Title: Homo sapiens MAP3K1 – Mitogen-activated protein kinase kinase kinase 1

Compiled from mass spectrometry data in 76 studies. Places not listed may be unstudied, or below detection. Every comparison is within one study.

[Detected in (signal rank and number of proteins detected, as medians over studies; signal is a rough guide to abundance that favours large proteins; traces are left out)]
saliva: #520 of 1000 (1 study)
testis: #820 of 2000 (1 study)
D283 Med cells: #2800 of 9600 (1 study)
MelJuSo cells: #2800 of 6700 (1 study)
NCI-H929 cells: #3400 of 8500 (1 study)
breast tumor: #2700 of 4600 (1 study)
THP-1 macrophages: #3500 of 7100 (1 study)
U2OS cells: #3800 of 8100 (2 studies, 3500 to 4100)
AML cells: #3300 of 5700 (1 study)
THP-1 cells: #3600 of 5700 (2 studies, 2500 to 4600)
SH-SY5Y cells: #4600 of 8900 (4 studies, 4000 to 5500)
MD55A3 cells: #4400 of 7700 (1 study)
iPSC-derived retinal pigment epithelium: #4400 of 7600 (1 study)
THP-1 macrophages (Homo sapiens with Vaccinia virus): #4300 of 7200 (1 study)
JJN-3 cells: #4800 of 8400 (1 study)
T47D cells: #4400 of 6900 (1 study)
ovarian clear cell carcinoma cells: #4200 of 6100 (1 study)
MM.1S cells: #4700 of 7600 (2 studies, 4600 to 4700)
SK-N-BE(2) cells: #4400 of 6800 (2 studies, 4100 to 4800)
SaOS-2 cells: #4500 of 7000 (1 study)
OCI-Ly1 cells: #4800 of 7900 (1 study)
HepG2 cells: #5000 of 7900 (2 studies)
Ramos cells: #4700 of 6800 (1 study)
HFFF-TERT fibroblasts (Homo sapiens with Human betaherpesvirus 5): #5000 of 7800 (1 study)
lentoid bodies: #5400 of 8700 (1 study)
HT-1080 cells: #5200 of 8200 (1 study)
WM239A cells: #4900 of 7100 (1 study)
KBM-7 cells: #5200 of 7500 (1 study)
MDA-MB-231 cells: #5400 of 7900 (2 studies, 4200 to 6500)
MDA-MB-468 cells: #6500 of 11000 (1 study)
HEK293 cells: #6300 of 9800 (2 studies, 5900 to 6600)
HCT116 cells: #6300 of 9600 (2 studies, 5000 to 7500)
iPSC-derived macrophages: #6200 of 9100 (1 study)
LS180 cells: #6800 of 11000 (1 study)
SK-MEL-28 cells: #6800 of 11000 (1 study)
Huh7 cells: #7600 of 11000 (1 study)

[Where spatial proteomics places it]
plasma membrane: HEK293 cells

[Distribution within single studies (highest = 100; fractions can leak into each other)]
MCF7 cells 100, HCC70 cells 78, HCC1187 cells 74, HCC1954 cells 69, down to BT-549 cells 40
CAL-51 cells 100, T47D cells 91, MCF7 cells 64, HCC38 cells 64, down to BT-20 cells 44
697 cells 100, RCH-ACV cells 76, KOPN-8 cells 70, COG-LL-319h cells 65, down to KARPAS-45 cells 15

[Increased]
human A375 melanoma cells | CR-1-31-B (10 nM, 36 h) vs DMSO | 1.7× (n=4)
cultured human cells (FamC set) | Torin plus ATR inhibitor vs Torin alone | 1.4× (n=4)
cultured human cells (FamB set) | Torin plus ATR inhibitor vs Torin alone | 1.5× (n=4)
human DLD-1 colorectal cancer cells | WEHI-092 (10 µM, 6 h) vs DMSO | 1.5× (n=5)
human DLD-1 colorectal adenocarcinoma cells | WEHI-092 (6 h) vs DMSO | 1.5× (n=5)
embryoid bodies differentiated from human HS980 embryonic stem cells vs human HS980 embryonic stem cells | embryoid body differentiation vs undifferentiated stem cells | 1.6× (n=3)
human HFFF-TERT fibroblasts | MG132 (from 2 h after infection) vs no MG132, in vaccinia virus infection at 12 h | 1.4× (n=3)
human IMR90 lung fibroblasts | replicative senescence vs proliferative cells | 2.4× (n=4)
H9 human embryonic stem cells differentiating into induced neurons by NGN2 induction | day 1 vs day 0 of neuronal differentiation | 1.7× (n=2)
H9 human embryonic stem cells differentiating into induced neurons by NGN2 induction | day 2 vs day 0 of neuronal differentiation | 1.6× (n=2)
H9 human embryonic stem cells differentiating into induced neurons by NGN2 induction | day 4 vs day 0 of neuronal differentiation | 1.6× (n=2)
H9 human embryonic stem cells differentiating into induced neurons by NGN2 induction | day 6 vs day 0 of neuronal differentiation | 2× (n=2); this study has 3 more such comparisons
formalin-fixed paraffin-embedded testis biopsies from men with azoospermia | hypospermatogenesis vs obstructive azoospermia with normal spermatogenesis | 2.4× (n=9)
formalin-fixed paraffin-embedded testis biopsies from men with azoospermia | Sertoli cell only syndrome vs obstructive azoospermia with normal spermatogenesis | 3× (n=9)

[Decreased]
human A375 melanoma cells | gemcitabine (20 nM, 24 h) vs untreated | 1.6× (n=3)
BRAF-inhibitor-resistant human A375R melanoma cells selected with PLX4032 vs human A375 melanoma cells | BRAF-inhibitor-resistant A375R vs parental A375, both DMSO-treated | 1.7× (n=4)
primary B cells isolated from human peripheral blood and cultured | EBV infection (2 days) vs uninfected | 1.3× (n=3)
primary B cells isolated from human peripheral blood and cultured | EBV infection (4 days) vs uninfected | 1.6× (n=3)
primary B cells isolated from human peripheral blood and cultured | EBV infection (7 days) vs uninfected | 2× (n=3)
primary B cells isolated from human peripheral blood and cultured | EBV infection (14 days) vs uninfected | 2.3× (n=3)
primary B cells isolated from human peripheral blood and cultured | EBV infection (28 days) vs uninfected | 2.2× (n=3)
human CD4+ T cells infected in vitro with wild-type HIV-1 | tazemetostat vs DMSO, wild-type HIV-1 infection | 2× (n=6)
FACS-sorted erythroid cells from in vitro differentiation of human CD34+ hematopoietic stem and progenitor cells | orthochromatic stage vs polychromatophilic stage | 2.4× (n=4)
human HL-60 acute myeloid leukemia cells | venetoclax-azacitidine resistant subline vs parental | 2× (n=4)
human KOLF2.1J iPSCs differentiated into neurons in culture | day 10 of neuronal differentiation vs undifferentiated iPSCs | 2× (n=5)
human KOLF2.1J iPSCs differentiated into neurons in culture | day 14 of neuronal differentiation vs undifferentiated iPSCs | 2× (n=5)
human KOLF2.1J iPSCs differentiated into neurons in culture | day 21 of neuronal differentiation vs undifferentiated iPSCs | 2.2× (n=5)
human KOLF2.1J iPSCs differentiated into neurons in culture | day 28 of neuronal differentiation vs undifferentiated iPSCs | 2× (n=5)
human Ff-I01 iPSCs differentiated into hepatocyte-like cells in 2D culture | day 21 of differentiation vs day 0 iPSCs | 2.3× (n=3)
human JeKo-1 mantle cell lymphoma cells with CRISPR activation | CTL019 CAR-T cells (3 days) vs no CAR-T cells, non-targeting control | 2.4× (n=3)
human MCF7 breast cancer cells | long-term estrogen-deprived (LTED) vs parental, both serum-starved and unstimulated | quantified only in parental 0 min (n=3)
human OMM2.5 uveal melanoma cells expressing Cas9 with a doxycycline-inducible CDS2 sgRNA | doxycycline-induced CDS2 knockout vs DMSO vehicle | 1.7× (n=3)
human ReNcell neural stem cells differentiated into neurons | day 3 vs day 0 of neuronal induction, 2D culture | 2.2× (n=2)
human ReNcell neural stem cells differentiated into neurons | day 8 vs day 0 of neuronal induction, 2D culture | 2.2× (n=2)
human ReNcell neural stem cells differentiated into neurons | day 18 vs day 0 of neuronal induction, 2D culture | 1.5× (n=2)
human ReNcell neural stem cells differentiated into neurons | day 3 vs day 0 of neuronal induction, 3D culture | 1.9× (n=2)
human ReNcell neural stem cells differentiated into neurons | day 18 vs day 0 of neuronal induction, 3D culture | 1.8× (n=2)
human SH-SY5Y neuroblastoma cells | differentiated vs undifferentiated, wild type | quantified only in Undiff WT (n=3)
human SH-SY5Y neuroblastoma cells | differentiation for 10 days vs undifferentiated, wild type | 1.5× (n=3)
human THP-1 monocytic cells | 40 nM bis-HTE-dd-cGAMP for 18 h vs untreated | 1.9× (n=4)
PMA-differentiated human THP-1 macrophages | MVA infection (12 h) vs mock-infected (12 h) | 1.9× (n=2)
PMA-differentiated human THP-1 macrophages | MVA infection with cytosine arabinoside (12 h) vs mock-infected (12 h) | 1.8× (n=2)

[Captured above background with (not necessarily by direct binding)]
streptavidin pull-downs of biotinylated AviTag-ubiquitin from human HEK293T cells co-expressing HA-BirA fusions | BirA-TRIM2 wild type vs BirA alone, no proteasome inhibitor | 2× (n=2)
XO44 probe pull-downs from human MV4-11 cells | 1 µM XO44 probe vs no probe (DMSO only) | 3.3× (n=2)

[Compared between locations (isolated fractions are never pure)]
Homo sapiens CD4+ T cells | nucleus vs cytosol, resting cells | 2.7× lower (n=3)
Homo sapiens CD4+ T cells | membrane/organelle fraction vs cytosol, resting cells | 2.3× lower (n=3)

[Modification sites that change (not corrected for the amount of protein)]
S1018 phosphorylation (Q13233): human 59M ovarian cancer cells | CT45 siRNA vs control siRNA, untreated | 2.1× lower (n=4)
S1018 phosphorylation (Q13233): human cardiac myocytes (HCM) in culture | 10% serum (10 min) vs untreated | 2.3× lower (n=4)
S1018 phosphorylation (Q13233): human DLD-1 cells | 10% serum (10 min) vs untreated | 2.1× lower (n=4)
S1018 phosphorylation (Q13233): human HaCaT cells | 10% serum (10 min) vs untreated | 6.1× lower (n=4)
S1018 phosphorylation (Q13233): human HCT116 cells | Salmonella infection (30 min) vs uninfected | 1.7× lower (n=3)
S1018 phosphorylation (Q13233): human HEK293 cells | 14H SGK inhibitor vs DMSO, both with IGF1 | 1.6× lower (n=3)
S1018 phosphorylation (Q13233): human MIA PaCa-2 cells | 10% serum (10 min) vs untreated | 9.3× lower (n=4)
S1018 phosphorylation (Q13233): human ML-1 cells | 10% serum (10 min) vs untreated | 3× lower (n=4)
S1018 phosphorylation (Q13233): human OVCAR5 ovarian cancer cells | cisplatin for 24 h vs untreated, V5-CT45 cells | 1.9× higher (n=4)
S1018 phosphorylation (Q13233): human skin-derived mast cells cultured from skin | SCF (30 min) vs untreated | 3.6× lower (n=3)
S1018 phosphorylation (Q13233): human skin-derived mast cells cultured from foreskin tissue | SCF (30 min) vs untreated | 3.6× lower (n=3)
S1026 phosphorylation (Q13233): human BL-2 Burkitt lymphoma cells | 30 min anti-IgM stimulation vs unstimulated, both with DMSO solvent | 1.6× higher (n=2)
S21 phosphorylation (Q13233): human D425 medulloblastoma cells | Prostetin (250 nM, 1 h) vs DMSO, both stimulated with bFGF | 1.4× higher (n=3)
S21 phosphorylation (Q13233): human retinal pigment epithelial cells | okadaic acid vs untreated | 1.3× lower (n=3)
S21 phosphorylation (Q13233): human RPE1 epithelial cells | DYRK1B-SFB overexpression (doxycycline, 36 h) vs DYRK1B control line | 1.4× higher (n=2)
S21 phosphorylation (Q13233): human pluripotent stem cells differentiating into cerebral organoids | 4 days vs 0 min of differentiation | 1.6× higher (n=4)
S21 phosphorylation (Q13233): human pluripotent stem cells differentiating into cerebral organoids | 8 days vs 0 min of differentiation | 1.5× higher (n=4)
S250 phosphorylation (Q13233): human DLD-1 cells | 10% serum (10 min) vs untreated | 4.4× lower (n=4)
S252 phosphorylation (Q13233): human D425 medulloblastoma cells | Prostetin (250 nM, 1 h) vs DMSO, both stimulated with bFGF | 1.5× higher (n=3)
S252 phosphorylation (Q13233): human DLD-1 cells | 10% serum (10 min) vs untreated | 4.7× lower (n=4)
S252 phosphorylation (Q13233): human pluripotent stem cells differentiating into cerebral organoids | 4 days vs 0 min of differentiation | 1.5× higher (n=4)
S266 phosphorylation (Q13233): human D425 medulloblastoma cells | Prostetin (250 nM, 1 h) vs DMSO, both stimulated with bFGF | 1.4× higher (n=3)
S266 phosphorylation (Q13233): human PANC-1 pancreatic carcinoma cells | vvDD-IL2 vaccinia virus infection vs mock | 1.5× lower (n=4)
S266 phosphorylation (Q13233): human RC-K8 lymphoma cell clones | ZNF217 knockout vs wild type | 2.4× higher (n=4)
S266 phosphorylation (Q13233): human pluripotent stem cells differentiating into cerebral organoids | 4 days vs 0 min of differentiation | 1.4× higher (n=4)
S266 phosphorylation (Q13233): human pluripotent stem cells differentiating into cerebral organoids | 8 days vs 0 min of differentiation | 1.4× higher (n=4)
S275 phosphorylation (Q13233): human PANC-1 pancreatic carcinoma cells | vvDD-IL2 vaccinia virus infection vs mock | 1.4× lower (n=4)
S292 phosphorylation (Q13233): human RPE1 epithelial cells | DYRK1B-SFB overexpression (doxycycline, 36 h) vs DYRK1B control line | 1.9× lower (n=2)
S292 phosphorylation (Q13233): human RPE-1 retinal pigment epithelial cells | DYRK1A(WT)-SFB overexpression vs parental | 1.6× higher (n=4)
S292 phosphorylation (Q13233): human RPE-1 retinal pigment epithelial cells | kinase-dead DYRK1A(K188R)-SFB vs wild-type DYRK1A-SFB overexpression | 1.7× lower (n=4)
S292 phosphorylation (Q13233): human pluripotent stem cells differentiating into cerebral organoids | 4 days vs 0 min of differentiation | 1.3× higher (n=4)
S292 phosphorylation (Q13233): human pluripotent stem cells differentiating into cerebral organoids | 8 days vs 0 min of differentiation | 1.3× higher (n=4)
S507 phosphorylation (Q13233): human BT-474 cells | 10% serum (10 min) vs untreated | 2.3× higher (n=4)
S507 phosphorylation (Q13233): human DLD-1 cells | 10% serum (10 min) vs untreated | 2.4× higher (n=4)
S531 phosphorylation (Q13233): human BL-2 Burkitt lymphoma cells | 30 min anti-IgM stimulation vs unstimulated, both with DMSO solvent | 1.6× higher (n=2)
S923 phosphorylation (Q13233): human MM.1S multiple myeloma cells | z-VAD-FMK added to carfilzomib vs carfilzomib alone | 2.7× lower (n=3)
S923 phosphorylation (Q13233): human pluripotent stem cells differentiating into cerebral organoids | 4 days vs 0 min of differentiation | 1.4× higher (n=4)
S923 phosphorylation (Q13233): human pluripotent stem cells differentiating into cerebral organoids | 8 days vs 0 min of differentiation | 1.3× higher (n=4)
S924 phosphorylation (Q13233): human pluripotent stem cells differentiating into cerebral organoids | 4 days vs 0 min of differentiation | 1.4× higher (n=4)
S924 phosphorylation (Q13233): human pluripotent stem cells differentiating into cerebral organoids | 8 days vs 0 min of differentiation | 1.3× higher (n=4)
T1114 phosphorylation (Q13233): human BL-2 Burkitt lymphoma cells | 30 min anti-IgM stimulation vs unstimulated, both with DMSO solvent | 1.7× higher (n=2)